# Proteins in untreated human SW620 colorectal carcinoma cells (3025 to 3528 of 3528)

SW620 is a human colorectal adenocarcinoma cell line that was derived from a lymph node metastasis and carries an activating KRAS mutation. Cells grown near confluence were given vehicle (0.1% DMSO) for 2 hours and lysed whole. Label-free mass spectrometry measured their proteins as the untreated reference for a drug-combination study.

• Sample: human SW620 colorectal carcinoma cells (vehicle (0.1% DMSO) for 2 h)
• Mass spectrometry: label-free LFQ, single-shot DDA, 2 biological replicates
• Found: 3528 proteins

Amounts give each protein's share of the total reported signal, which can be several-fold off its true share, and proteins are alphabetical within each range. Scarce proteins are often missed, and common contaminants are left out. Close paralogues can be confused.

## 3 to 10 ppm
• ACTR10
• ACTR5
• ACTR8
• ADAT1
• AFDN
• AGPAT5
• AK6
• AKAP17A
• AKT2
• ALDH6A1
• ALG1
• AMBRA1
• ANKRD39
• ARHGAP35
• ARID1B
• ARL2
• ARMC1
• ARMC8
• ASDURF
• ASL
• ASPH
• ASRGL1
• ATF7
• ATG13
• ATP13A1
• ATP2C1
• AVEN
• B2M
• BABAM1
• BAG3
• BAG4
• BAIAP2L1
• BCL9L
• BPTF
• BRD2
• BRD3
• BRD7
• BTAF1
• C11orf68
• C15orf40
• C17orf75
• CACTIN
• CASC3
• CCDC51
• CCNH
• CCNT1
• CDC16
• CDC34
• CEP170
• CEP41
• CGN
• CHAF1A
• CHMP3
• CHTF18
• CIAO2A
• CIZ1
• CLPTM1
• COIL
• COMMD8
• CORO1A
• CRABP1
• CREBBP
• CTNNBIP1
• DDRGK1
• DDX11/DDX11L8/DDX12P
• DHRS4/DHRS4L2
• DHX37
• DHX8
• DNAJC17
• DNAJC21
• DPH6
• DPM1
• DTD1
• EAPP
• EEPD1
• EHBP1
• ELL
• ELP2
• ENDOG
• EP400
• EPN1
• EPS15
• ERBIN
• ERCC2
• ERCC5
• EXOC2
• EXOC8
• EYA3
• FAH
• FAM114A2
• FAM169A
• FAM234A
• FARP1
• FBXO22
• FCF1
• FKBP15
• FLYWCH2
• GABPA
• GFM2
• GLB1L2
• GLE1
• GLMN
• GLTP
• GPATCH8
• GTF2H1
• GTF2H2C/GTF2H2
• GTF3C5
• GTPBP1
• GTPBP6
• HAX1
• HDAC3
• HDHD2
• HECTD3
• HLA-C
• HMMR
• HTT
• IFT27
• IKBKG
• ILVBL
• INTS2
• INTS5
• INTS9
• IREB2
• ITGA2
• JADE3/JADE2
• JMJD1C
• KCTD5
• KIAA2013
• KIF15
• KIF20B
• KIF22
• LAMC1
• LAMTOR2
• LDAH
• LENG8
• LRRC1
• LRWD1
• LTN1
• LUZP1
• LZTFL1
• MAGI1
• MAN2A1
• MAP1S
• MAP4K4
• MAPK13
• MAZ
• MEAF6
• MED16
• MEN1
• METTL26
• METTL5
• MFN2
• MICU2
• MIER1
• MKLN1
• MKRN2
• MLLT1
• MOB2
• MOGS
• MORF4L2
• MRPL30
• MRPL32
• MRPL51
• MSH3
• MSTO1
• MTCH1
• MTMR1
• MYO15B
• MZT1
• NAA20
• NAGA
• NBN
• NDUFAF1
• NDUFAF5
• NDUFB3
• NECAP1
• NELFCD
• NIT1
• NOL8
• NOM1
• NRBF2
• NSDHL
• NUB1
• NUDCD3
• NUDT16L1
• OCLN
• PANK2
• PAXIP1
• PCCB
• PCIF1
• PDIA5
• PDLIM7
• PDRG1
• PEX16
• PIK3R1
• PINX1
• PKN2
• PLBD1
• PLBD2
• PLCB3
• PLD3
• PLOD3
• POLR1B
• POLR1E
• POLR1F
• POLR2D
• POLR2J/POLR2J3/POLR2J2
• POLR2M
• POP7
• POU2F1
• PPIP5K2
• PPM1A
• PPP2R5A
• PPP4R1
• PPP6R1
• PRAG1
• PREB
• PRKAG1
• PRKAR1B
• PRORP
• PSMG4
• PTPN2
• PTPRA
• PTRH2
• PTS
• PUM2
• PURB
• QRICH1
• QSER1
• RAB11FIP1
• RAB9A/RAB9B
• RABEP2
• RABGAP1
• RAD18
• RAD50
• RAD51AP1
• RASA3
• RBM4B
• RBM5
• RBPJ
• RCOR1
• RDH13
• REL
• REPS1
• RING1
• RIOK2
• RIOX1
• RMND5A
• ROBO1
• RP2
• RPAP1
• RPP38
• RRAGC/RRAGD
• RRP7A
• RSBN1
• RTCA
• RTKN
• RTN4IP1
• SAC3D1
• SACM1L
• SCCPDH
• SCLY
• SDC1
• SDE2
• SEC63
• SFSWAP
• SGPL1
• SH3GLB1
• SLC35B2
• SLC35E1
• SMYD2
• SORL1
• SPECC1
• SPEN
• SPG21
• SPINT1
• SPRYD4
• SRFBP1
• SRPRA
• SSH3
• STAU2
• STEEP1
• STK10
• STRA6
• SYNJ2BP
• TAF4
• TAF5
• TANGO6
• TARBP2
• TARS2
• TBK1
• TCEAL3
• TCF20
• TEAD1
• TELO2
• TFB1M
• THAP12
• TLE5
• TMED1
• TMED4
• TMEM106B
• TMEM11
• TMEM30A
• TMT1A
• TNS4
• TPPP3
• TRAF5
• TRAFD1
• TRIM26
• TRIM56
• TRIO
• TRMT11
• TRMT5
• TSPAN15
• TTF2
• TTI2
• TTYH3
• TXNIP
• UACA
• UBE2G1
• UBL7
• UBP1
• UPP1
• USP19
• UTP25
• VPS18
• VPS37B
• VPS50
• VPS53
• WASH3P/WASH2P/WASHC1
• WASHC5
• WDFY1
• WDR4
• WDR55
• WFS1
• XIAP
• XPA
• XPO6
• XRCC4
• YBEY
• YRDC
• ZDHHC5
• ZFAND1
• ZFAND5
• ZNF609
• ZNF638
• ZNF703
• ZNF830

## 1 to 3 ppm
• ABCC1
• ANKS1A
• ASCC2
• ATF7IP
• ATL3
• ATM
• AVL9
• B4GALT5
• BABAM2
• BAZ1B
• BIRC6
• BORCS6
• C1orf50
• CABIN1
• CAPN7
• CARD9
• CASP6
• CBL
• CCDC137
• CDC42EP4
• CDC45
• CDCA5
• CEMIP
• CIP2A
• COBL
• COX15
• CWF19L2
• DAB2IP
• DAXX
• DCP1B
• DDX55
• DICER1
• DLGAP4
• DPH1
• DTNB/DTNA
• EIF4G3
• ELOVL1
• ELP6
• ERLEC1
• FDFT1
• FECH
• FLVCR1
• FRYL
• FUCA1
• GMNN
• GPALPP1
• GSTT1
• HAUS5
• HEATR5B
• HTRA1
• INCENP
• INPP5D
• INTS10
• INTS4
• KHDC4
• KIF1C
• KIFAP3
• KLF5
• LIG4
• LRRFIP2
• MACC1
• MAP3K20
• MED1
• MED23
• MED29
• MID1IP1
• MON1B
• MORF4L1
• MRPL42
• MTM1
• MTMR6
• MYH7B
• MYL6B
• MYO19
• NCAPD3
• NCSTN
• NDE1
• NEMF
• NR2C2AP
• NSMCE4A
• OFD1
• ORC2
• ORC3
• OTUD4
• PARD3
• PFKFB2
• PHF23
• PIK3CB
• PLEKHA1
• PLEKHG3
• PLIN2
• POGLUT2
• POGZ
• PPOX
• PTBP2
• PTPRE
• RABIF
• RAF1
• RALBP1
• RBM12B
• RECQL5
• RHOT1
• RNF14
• RNF169
• RPP25
• SETD2
• SETDB1
• SH2D4A
• SLMAP
• SMAD1
• SMG8
• SOX2
• SP3
• ST14
• STAMBPL1
• SUGP2
• TAOK1
• TASOR
• THEM4
• TIMM29
• TIMMDC1
• TM7SF3
• TONSL
• TOP2B
• TOP3A
• TOR1AIP2
• TRAPPC5
• TTC5
• UCKL1
• UFSP2
• UPF3A
• WARS2
• WASHC4
• XRCC3
• ZC3H13
• ZMIZ2
• ZMYM4
• ZNF687
• ZYG11B

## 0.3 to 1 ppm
• APAF1
• ARID4B
• AZGP1
• CADPS2
• FAM83F
• GALNT5
• GSE1
• HDAC8
• MED7
• NAT1
• PPP2R2D
• PSD4
• RBSN
• SACS
• SPINDOC
• THADA
• VPS8